== ZNF512 Zinc finger protein 512, Sus scrofa [A0A8D1UDI4] ==

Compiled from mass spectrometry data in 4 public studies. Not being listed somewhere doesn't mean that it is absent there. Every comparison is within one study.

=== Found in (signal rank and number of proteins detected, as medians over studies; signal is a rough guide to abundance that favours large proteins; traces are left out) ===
- pancreas | rank 2000 of 6900 (1 study)
- granulosa cells | rank 2200 of 3700 (2 studies, 1700 to 2700)
- right ventricle | rank 3400 of 5000 (1 study)